**gltX, Glutamate--tRNA ligase, Methanococcus maripaludis [Q6LYI0]**

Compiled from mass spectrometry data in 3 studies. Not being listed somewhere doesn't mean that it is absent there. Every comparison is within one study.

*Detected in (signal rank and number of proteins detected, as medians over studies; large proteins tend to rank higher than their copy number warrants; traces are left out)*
• cultured cells: #310 of 730 (3 studies, 300 to 350)
• cultured cells (Methanococcus maripaludis with Desulfovibrio vulgaris): #1700 of 3000 (1 study)

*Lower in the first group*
• HR2 coculture sample 1000 vs ancestral coculture — syntrophic coculture of Methanococcus maripaludis and Desulfovibrio vulgaris — 1.7-fold (n=5)